== KERA (Keratocan), Equus caballus ==

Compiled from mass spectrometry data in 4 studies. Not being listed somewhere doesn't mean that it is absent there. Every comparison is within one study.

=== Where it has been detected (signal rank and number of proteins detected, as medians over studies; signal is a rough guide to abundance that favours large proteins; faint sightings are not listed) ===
- common digital extensor tendon [no. 25 of 3800 (1 study)]
- deep digital flexor tendon [no. 130 of 3900 (1 study)]
- superficial digital flexor tendon [no. 330 of 4600 (1 study)]
- left atrium [no. 1500 of 2500 (1 study)]
- right atrium [no. 2800 of 4800 (1 study)]

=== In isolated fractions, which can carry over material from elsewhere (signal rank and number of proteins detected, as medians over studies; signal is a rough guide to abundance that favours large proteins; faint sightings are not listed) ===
- superficial digital flexor tendon, fascicles [no. 27 of 230 (1 study)]

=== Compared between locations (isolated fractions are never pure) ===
- deep digital flexor tendon vs common digital extensor tendon — Equus caballus — 9.5-fold lower (n=19)
- superficial digital flexor tendon vs common digital extensor tendon — Equus caballus — 23-fold lower (n=19)